Candida albicans low-specificity L-threonine aldolase (GLY1) [Q59NC4]

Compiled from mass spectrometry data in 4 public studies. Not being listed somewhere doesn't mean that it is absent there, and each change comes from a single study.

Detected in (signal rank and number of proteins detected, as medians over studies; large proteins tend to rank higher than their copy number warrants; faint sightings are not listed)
* cultured cells  #520 of 3600 (3 studies, 330 to 1100)
* bone marrow-derived macrophages (Mus musculus with Candida albicans)  #3400 of 9300 (1 study)

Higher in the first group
* Spider medium vs YNB minimal medium [Candida albicans SC5314 cells]: 2.7-fold (n=4)